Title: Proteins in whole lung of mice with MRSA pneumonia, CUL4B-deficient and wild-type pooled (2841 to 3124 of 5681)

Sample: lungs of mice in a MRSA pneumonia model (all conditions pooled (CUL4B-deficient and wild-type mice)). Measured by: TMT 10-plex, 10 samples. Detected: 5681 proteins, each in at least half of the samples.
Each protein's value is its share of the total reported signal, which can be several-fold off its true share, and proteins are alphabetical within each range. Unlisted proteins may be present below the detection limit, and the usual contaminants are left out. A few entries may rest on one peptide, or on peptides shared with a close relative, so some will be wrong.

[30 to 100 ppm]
4930572O03Rik (RIKEN cDNA 4930572O03 gene) [Q8C5Y0]; 6430548M08Rik (RIKEN cDNA 6430548M08 gene) [Q3TA40]; Acox3 (Peroxisomal acyl-coenzyme A oxidase 3) [Q9EPL9]; Adam10 (Disintegrin and metalloproteinase domain-containing protein 10) [O35598]; Ado (2-aminoethanethiol dioxygenase) [Q6PDY2]; Agpat2 (1-acyl-sn-glycerol-3-phosphate acyltransferase beta) [Q8K3K7]; Agpat4 (1-acyl-sn-glycerol-3-phosphate acyltransferase delta) [Q8K4X7]; Alg2 (Alpha-1,3/1,6-mannosyltransferase ALG2) [Q9DBE8]; Amph (Amphiphysin) [A0A668KM31]; Apool (MICOS complex subunit Mic27) [Q78IK4]; Arap3 (Arf-GAP with Rho-GAP domain, ANK repeat and PH domain-containing protein 3) [Q8R5G7]; Arf4 (ADP-ribosylation factor 4) [P61750]; Arg2 (Arginase-2, mitochondrial) [O08691]; Arl8a (ADP-ribosylation factor-like protein 8A) [Q8VEH3]; Armt1 (Damage-control phosphatase ARMT1) [A6H630]; Arpp19 (cAMP-regulated phosphoprotein 19) [E9Q827]; Art3 (NAD(P)(+)--arginine ADP-ribosyltransferase) [A0A0R4J1N4]; Atp13a1 (Endoplasmic reticulum transmembrane helix translocase) [Q9EPE9]; Atp2a1 (Sarcoplasmic/endoplasmic reticulum calcium ATPase 1) [Q8R429]; Atp2b1 (Plasma membrane calcium-transporting ATPase 1) [G5E829]; Atp5j2 (ATP synthase membrane subunit f) [F8WHP8]; Atp5mpl (ATP synthase membrane subunit 6.8PL) [A0A1Y7VLP0]; Atp6v0c (V-type proton ATPase 16 kDa proteolipid subunit c) [P63082]; Atp6v1g1 (V-type proton ATPase subunit G 1) [Q9CR51]; B4galnt1 (Beta-1,4 N-acetylgalactosaminyltransferase 1) [Q09200].
Bag2 (BAG family molecular chaperone regulator 2) [Q91YN9]; Brox (BRO1 domain-containing protein BROX) [Q8K2Q7]; Btf3l4 (Transcription factor BTF3 homolog 4) [Q9CQH7]; Cbx5 (Chromobox protein homolog 5) [Q61686]; Ccdc124 (Coiled-coil domain-containing protein 124) [Q9D8X2]; Ccdc47 (PAT complex subunit CCDC47) [Q9D024]; Cd47 (Integrin-associated protein) [A0A2R8VI30]; Cdc16 (Cell division cycle protein 16 homolog) [Q8R349]; Cdk11b (Cyclin-dependent kinase 11B) [A2A9P6]; Cdk5rap3 (CDK5 regulatory subunit-associated protein 3) [Q99LM2]; Cers2 (Ceramide synthase 2) [Q924Z4]; Ces1 (Liver carboxylesterase 1) [Q8VCC2]; Chmp1a (Charged multivesicular body protein 1a) [Q921W0]; Cirbp (Cold-inducible RNA-binding protein) [P60824]; Cisd2 (CDGSH iron-sulfur domain-containing protein 2) [Q9CQB5]; Clec14a (C-type lectin domain family 14 member A) [Q8VCP9]; Clec16a (Protein CLEC16A) [Q80U30]; Cnot9 (CCR4-NOT transcription complex subunit 9) [Q9JKY0]; Cnpy4 (Protein canopy homolog 4) [Q8BQ47]; Col4a1 (Collagen alpha-1(IV) chain) [P02463]; Commd3 (COMM domain-containing protein 3) [Q63829]; Commd6 (COMM domain-containing protein 6) [Q3V4B5]; Copz2 (Coatomer subunit zeta-2) [Q9JHH9]; Cpm (Carboxypeptidase M) [Q80V42]; Cpsf2 (Cleavage and polyadenylation specificity factor subunit 2) [O35218].
Cpsf7 (Cleavage and polyadenylation specificity factor subunit 7) [Q8BTV2]; Creb1 (Cyclic AMP-responsive element-binding protein 1) [Q62347]; Creg1 (Protein CREG1) [O88668]; Crlf3 (Cytokine receptor-like factor 3) [Q9Z2L7]; Crp (C-reactive protein) [P14847]; Cstf1 (Cleavage stimulation factor subunit 1) [Q99LC2]; Cstf3 (Cleavage stimulation factor subunit 3) [Q99LI7]; Ctnnbl1 (Beta-catenin-like protein 1) [Q9CWL8]; Cwc15 (Spliceosome-associated protein CWC15 homolog) [Q9JHS9]; Cwf19l1 (CWF19-like protein 1) [Q8CI33]; Cxadr (Coxsackievirus and adenovirus receptor homolog) [P97792]; Cyfip2 (Cytoplasmic FMR1-interacting protein 2) [Q5SQX6]; Cygb (Cytoglobin) [Q9CX80]; Dab2ip (Disabled homolog 2-interacting protein) [A2AUX5]; Dapk2 (Death-associated protein kinase 2) [Q8VDF3]; Dbn1 (Drebrin) [Q9QXS6]; Dgkh (Diacylglycerol kinase eta) [D3YXJ0]; Dglucy (D-glutamate cyclase, mitochondrial) [E9QMK9]; Dhx38 (RNA helicase) [Q80X98]; Dip2b (Disco-interacting protein 2 homolog B) [Q3UH60]; Dlgap4 (Disks large-associated protein 4) [E9PUF2]; Dnah17 (Dynein axonemal heavy chain 17) [Q69Z23]; Dnaja3 (DnaJ homolog subfamily A member 3, mitochondrial) [Q99M87]; Dock4 (Dedicator of cytokinesis protein 4) [P59764]; Dok3 (Docking protein 3) [Q9QZK7].
Dpp7 (Dipeptidyl peptidase 2) [Q9ET22]; Dtd2 (D-aminoacyl-tRNA deacylase 2) [Q8BHA3]; Dynll1 (Dynein light chain 1, cytoplasmic) [P63168]; Dynlt1a (Dynein light chain Tctex-type 1A) [A0A338P7B7]; Echdc2 (Enoyl-CoA hydratase domain-containing protein 2, mitochondrial) [Q3TLP5]; Eefsec (Selenocysteine-specific elongation factor) [Q9JHW4]; Efnb2 (Ephrin-B2) [P52800]; Eif2b2 (Translation initiation factor eIF2B subunit beta) [Q99LD9]; Eif2d (Eukaryotic translation initiation factor 2D) [E9PUG7]; Eif4g3 (Eukaryotic translation initiation factor 4 gamma 3) [Z4YKC4]; Elmo2 (Engulfment and cell motility protein 2) [Q8BHL5]; Emc1 (ER membrane protein complex subunit 1) [Z4YJW0]; Emc2 (ER membrane protein complex subunit 2) [Q9CRD2]; Emc4 (ER membrane protein complex subunit 4) [Q9CZX9]; Emc8 (ER membrane protein complex subunit 8) [O70378]; Exoc5 (Exocyst complex component 5) [Q3TPX4]; Fam98b (Protein FAM98B) [Q80VD1]; Fbp1 (Fructose-1,6-bisphosphatase 1) [Q9QXD6]; Fkbp10 (Peptidyl-prolyl cis-trans isomerase FKBP10) [Q61576]; Fkbp8 (Peptidyl-prolyl cis-trans isomerase FKBP8) [O35465]; Fscn1 (Fascin) [Q61553]; Galm (Galactose mutarotase) [Q8K157]; Gas7 (Growth arrest-specific protein 7) [F6QB26]; Gcat (2-amino-3-ketobutyrate coenzyme A ligase, mitochondrial) [O88986]; Ggh (Gamma-glutamyl hydrolase) [Q9Z0L8].
Gpnmb (Transmembrane glycoprotein NMB) [Q99P91]; Gstm7 (Glutathione transferase) [D3YVP5]; H1-0 (Histone H1.0) [P10922]; H1-5 (Histone H1.5) [P43276]; Hectd3 (E3 ubiquitin-protein ligase HECTD3) [Q3U487]; Hexim1 (Protein HEXIM1) [Q8R409]; Hgfac (Hepatocyte growth factor activator serine protease) [Q9R098]; Hint3 (Adenosine 5'-monophosphoramidase HINT3) [Q9CPS6]; Hip1 (Huntingtin-interacting protein 1) [Q8VD75]; Hopx (Homeodomain-only protein) [Q8R1H0]; Hspb7 (Heat shock protein beta-7) [P35385]; Htra2 (Serine protease HTRA2, mitochondrial) [D3YX27]; Hykk (Hydroxylysine kinase) [Q5U5V2]; Ifnar2 (Interferon alpha/beta receptor 2) [O35664]; Ighv14-3 (Immunoglobulin heavy variable V14-3) [A0A075B5R9]; Ighv8-12 (Immunoglobulin heavy variable V8-12) [A0A0G2JDE1]; Igkv1-117 (Immunoglobulin kappa variable 1-117) [A0A140T8M0]; Il4i1 (L-amino-acid oxidase) [O09046]; Impa2 (Inositol monophosphatase 2) [Q91UZ5]; Inf2 (Inverted formin-2) [Q0GNC1]; Inpp4a (Phosphatidylinositol-3,4-bisphosphate 4-phosphatase) [D3YUL8]; Ipo9 (Importin-9) [E9QKZ2]; Isca2 (Iron-sulfur cluster assembly 2 homolog, mitochondrial) [Q9DCB8]; Itga8 (Integrin alpha-8) [A2ARA8]; Kdsr (3-ketodihydrosphingosine reductase) [Q6GV12].
Kyat1 (Kynurenine--oxoglutarate transaminase 1) [Q8BTY1]; Lactb (Serine beta-lactamase-like protein LACTB, mitochondrial) [Q9EP89]; Lama2 (Laminin subunit alpha-2) [Q60675]; Larp7 (La-related protein 7) [Q05CL8]; Ldah (Lipid droplet-associated hydrolase) [Q8BVA5]; Limd2 (LIM domain-containing protein 2) [Q8BGB5]; Lrrc57 (Leucine-rich repeat-containing protein 57) [Q9D1G5]; Lsm8 (U6 snRNA-associated Sm-like protein LSm8) [Q6ZWM4]; Man2b2 (Epididymis-specific alpha-mannosidase) [O54782]; Map4k4 (Mitogen-activated protein kinase kinase kinase kinase 4) [A0A0A6YW53]; Mbl1 (Mannose-binding protein A) [P39039]; Mcrip1 (Mapk-regulated corepressor-interacting protein 1) [Q3UGS4]; Mdp1 (Magnesium-dependent phosphatase 1) [Q9D967]; Mogs (Mannosyl-oligosaccharide glucosidase) [Q80UM7]; Mospd2 (Motile sperm domain-containing protein 2) [B1AU74]; Mov10 (Putative helicase MOV-10) [P23249]; Mpeg1 (Macrophage-expressed gene 1 protein) [E9QN37]; Mrc1 (Macrophage mannose receptor 1) [Q61830]; Mtr (Methionine synthase) [A6H5Y3]; Mup1 (Major urinary protein 1) [A2CEL1]; Mybpc2 (Myosin-binding protein C, fast-type) [Q5XKE0]; Myo9b (Unconventional myosin-IXb) [Q9QY06]; Napsa (Napsin-A) [O09043]; Ndufa11 (NADH dehydrogenase [ubiquinone] 1 alpha subcomplex subunit 11) [Q9D8B4]; Ndufa3 (NADH dehydrogenase [ubiquinone] 1 alpha subcomplex subunit 3) [Q9CQ91].
Ndufa5 (NADH dehydrogenase [ubiquinone] 1 alpha subcomplex subunit 5) [Q9CPP6]; Ndufv3 (Complex I-9kD) [Q3U422]; Necap1 (Adaptin ear-binding coat-associated protein 1) [Q9CR95]; Nfkb2 (Nuclear factor NF-kappa-B p100 subunit) [Q9WTK5]; Nfu1 (NFU1 iron-sulfur cluster scaffold homolog, mitochondrial) [Q9QZ23]; Nudcd3 (NudC domain-containing protein 3) [Q8R1N4]; Nudt4 (Diphosphoinositol polyphosphate phosphohydrolase 2) [Q8R2U6]; Nufip2 (FMR1-interacting protein NUFIP2) [Q5F2E7]; Nxn (Nucleoredoxin) [P97346]; Ociad1 (OCIA domain-containing protein 1) [Q9CRD0]; Olfml2b (Olfactomedin-like protein 2B) [Q3V1G4]; Osgep (Probable tRNA N6-adenosine threonylcarbamoyltransferase) [A0A0R4J1Y3]; P01644 (Ig kappa chain V-V region HP R16.7); P04940 (Ig kappa chain V-VI region NQ2-17.4.1); Pcolce (Procollagen C-endopeptidase enhancer 1) [Q61398]; Pdk2 ([Pyruvate dehydrogenase (acetyl-transferring)] kinase isozyme 2, mitochondrial) [Q9JK42]; Pdpk1 (3-phosphoinositide-dependent protein kinase 1) [Q9Z2A0]; Pelo (Protein pelota homolog) [Q80X73]; Pfkfb3 (6-phosphofructo-2-kinase/fructose-2, 6-biphosphatase 3 splice variant 2) [A7UAK5]; Phf11 (PHD finger protein 11) [A6H5X4]; Phospho1 (Phosphoethanolamine/phosphocholine phosphatase) [Q8R2H9]; Pitpnb (Phosphatidylinositol transfer protein beta isoform) [Q8JZZ5]; Pld4 (5'-3' exonuclease PLD4) [Q8BG07]; Poldip3 (Polymerase delta-interacting protein 3) [Q8BG81]; Polr2e (DNA-directed RNA polymerases I, II, and III subunit RPABC1) [Q80UW8].
Ppp1cc (Serine/threonine-protein phosphatase) [A0A0G2JFF1]; Ppp1r11 (E3 ubiquitin-protein ligase PPP1R11) [G3UZ30]; Ppp3r1 (Calcineurin subunit B type 1) [Q63810]; Ppp4c (Serine/threonine-protein phosphatase 4 catalytic subunit) [P97470]; Ppp4r2 (Serine/threonine-protein phosphatase 4 regulatory subunit 2) [Q0VGB7]; Ppp6r1 (Serine/threonine-protein phosphatase 6 regulatory subunit 1) [Q7TSI3]; Pqbp1 (Polyglutamine-binding protein 1) [A2AER8]; Prpf31 (U4/U6 small nuclear ribonucleoprotein Prp31) [Q8CCF0]; Prune1 (Exopolyphosphatase PRUNE1) [Q8BIW1]; Psmd10 (26S proteasome non-ATPase regulatory subunit 10) [Q9Z2X2]; Psme3ip1 (PSME3-interacting protein) [A0A1D5RLX7]; Psph (Phosphoserine phosphatase) [Q99LS3]; Pstpip1 (Proline-serine-threonine phosphatase-interacting protein 1) [A0A0R4J0P5]; Pten (Phosphatidylinositol 3,4,5-trisphosphate 3-phosphatase and dual-specificity protein phosphatase PTEN) [O08586]; Ptprm (Protein-tyrosine-phosphatase) [Q68FM4]; Pycr3 (Pyrroline-5-carboxylate reductase 3) [Q9DCC4]; Pym1 (Partner of Y14 and mago) [Q8CHP5]; Q8C3W1 (Uncharacterized protein C1orf198 homolog); Rab23 (Ras-related protein Rab-23) [Q9D4I9]; Rab3gap1 (Rab3 GTPase-activating protein catalytic subunit) [Q80UJ7]; Rad21 (Double-strand-break repair protein rad21 homolog) [Q61550]; Rap1gap2 (Rap1 GTPase-activating protein 2) [Q5SVL6]; Rbbp5 (Retinoblastoma-binding protein 5) [A0A0R4J2B6]; Rbm17 (Splicing factor 45) [Q8JZX4]; Rbm22 (Pre-mRNA-splicing factor RBM22) [Q8BHS3].
Rbm47 (RNA-binding protein 47) [Q91WT8]; Rbm6 (RNA-binding motif protein 6) [S4R1W5]; Rcn3 (Reticulocalbin-3) [A0A1B0GR19]; Reck (Reversion-inducing cysteine-rich protein with Kazal motifs) [Q9Z0J1]; Reg3g (Regenerating islet-derived protein 3-gamma) [O09049]; Rgcc (Regulator of cell cycle RGCC) [Q9DBX1]; Rnaseh2a (Ribonuclease H2 subunit A) [Q9CWY8]; Rnasel (2-5A-dependent ribonuclease) [Q05921]; Rnf214 (RING finger protein 214) [Q8BFU3]; Rp2 (Protein XRP2) [Q9EPK2]; Rpa2 (Replication protein A 32 kDa subunit) [Q62193]; Rps26 (Small ribosomal subunit protein eS26) [P62855]; Rps27l (Small ribosomal subunit protein eS27-like) [Q6ZWY3]; S100a10 (Protein S100-A10) [P08207]; Samm50 (Sorting and assembly machinery component 50 homolog) [Q8BGH2]; Samsn1 (SAM domain-containing protein SAMSN-1) [P57725]; Scamp1 (Secretory carrier-associated membrane protein) [Q3TSA8]; Sde2 (Splicing regulator SDE2) [Q8K1J5]; Sema7a (Semaphorin-7A) [Q9QUR8]; Septin5 (Septin-5) [Q9Z2Q6]; Serpina1a (Alpha-1-antitrypsin 1-1) [P07758]; Serpinb8 (Serpin B8) [O08800]; Serpine2 (Glia-derived nexin) [Q07235]; Setd3 (Actin-histidine N-methyltransferase) [Q91WC0]; Sf3a2 (Splicing factor 3A subunit 2) [D3YW09].
Sfxn1 (Sideroflexin-1) [Q99JR1]; Sfxn3 (Sideroflexin-3) [Q91V61]; Sipa1 (Signal-induced proliferation-associated protein 1) [E9Q0Y4]; Slc25a13 (Electrogenic aspartate/glutamate antiporter SLC25A13, mitochondrial) [Q9QXX4]; Slc27a4 (Long-chain fatty acid transport protein 4) [Q91VE0]; Slfn5 (Schlafen family member 5) [Q8CBA2]; Smc2 (Structural maintenance of chromosomes protein 2) [Q8CG48]; Snrpb2 (U2 small nuclear ribonucleoprotein B'') [Q9CQI7]; Snrpg (Small nuclear ribonucleoprotein G) [P62309]; Spag7 (Sperm-associated antigen 7) [Q7TNE3]; Spg20 (Spastic paraplegia 20, spartin (Troyer syndrome) homolog (human)) [D3Z3F8]; Srsf10 (Serine/arginine-rich-splicing factor 10) [Q3TFP0]; Stbd1 (Starch-binding domain-containing protein 1) [Q8C7E7]; Stom (Stomatin) [P54116]; Stoml2 (Stomatin-like protein 2, mitochondrial) [Q99JB2]; Stx6 (Syntaxin-6) [Q9JKK1]; Stxbp5 (Syntaxin-binding protein 5) [Q8K400]; Synpo2 (Synaptopodin-2) [Q91YE8]; Tab1 (TGF-beta-activated kinase 1 and MAP3K7-binding protein 1) [Q8CF89]; Taok3 (Serine/threonine-protein kinase TAO3) [Q8BYC6]; Tax1bp1 (Tax1-binding protein 1 homolog) [Q3UKC1]; Tbc1d1 (TBC1 domain family member 1) [Q60949]; Tbc1d22a (TBC1 domain family member 22A) [Q8R5A6]; Tbc1d2b (TBC1 domain family member 2B) [Q3U0J8]; Tg (Thyroglobulin) [O08710].
Thoc1 (THO complex subunit 1) [Q8R3N6]; Thoc2 (THO complex subunit 2) [B1AZI6]; Timm8a1 (Mitochondrial import inner membrane translocase subunit Tim8 A) [Q9WVA2]; Tm9sf2 (Transmembrane 9 superfamily member 2) [P58021]; Tmem109 (Transmembrane protein 109) [D3Z0I8]; Tmem205 (Transmembrane protein 205) [A0A1L1SSA8]; Tnni3 (Troponin I, cardiac muscle) [P48787]; Tor1aip1 (Torsin-1A-interacting protein 1) [Q921T2]; Tor1aip2 (Torsin-1A-interacting protein 2) [Q8BYU6]; Tp53bp2 (Apoptosis-stimulating of p53 protein 2) [Q8CG79]; Trappc6b (Trafficking protein particle complex subunit 6B) [Q9D289]; Trmt112 (Multifunctional methyltransferase subunit TRM112-like protein) [Q9DCG9]; Tsr1 (Pre-rRNA-processing protein TSR1 homolog) [Q5SWD9]; Ube2l6 (Ubiquitin/ISG15-conjugating enzyme E2 L6) [Q9QZU9]; Ubfd1 (Ubiquitin domain-containing protein UBFD1) [Q78JW9]; Ubl4a (Ubiquitin-like protein 4A) [P21126]; Ubl5 (Ubiquitin-like protein 5) [E0CYW1]; Ucp1 (Mitochondrial brown fat uncoupling protein 1) [P12242]; Ufl1 (E3 UFM1-protein ligase 1) [Q8CCJ3]; Unc119 (Protein unc-119 homolog A) [Q9Z2R6]; Usp19 (Ubiquitin carboxyl-terminal hydrolase 19) [E9Q9M5]; Vamp3 (Vesicle-associated membrane protein 3) [P63024]; Vps11 (Vacuolar protein sorting-associated protein 11 homolog) [Q91W86]; Vps33b (Vacuolar protein sorting-associated protein 33B) [P59016]; Vps35l (VPS35 endosomal protein-sorting factor-like) [I1E4X5].
Vrk1 (Serine/threonine-protein kinase VRK1) [A0A1Y7VMH3]; Vti1b (Vesicle transport through interaction with t-SNAREs 1B homolog) [Q91XH6]; Wdr26 (WD repeat-containing protein 26) [A0A494BB75]; Wdr5 (WD repeat-containing protein 5) [P61965]; Yap1 (Transcriptional coactivator YAP1) [P46938]; Zcchc8 (Zinc finger CCHC domain-containing protein 8) [Q9CYA6]; Zfand2b (AN1-type zinc finger protein 2B) [Q91X58]; Zmat2 (Zinc finger matrin-type protein 2) [Q9CPW7]; Zzef1 (Zinc finger ZZ-type and EF-hand domain-containing protein 1) [Q5SSH7].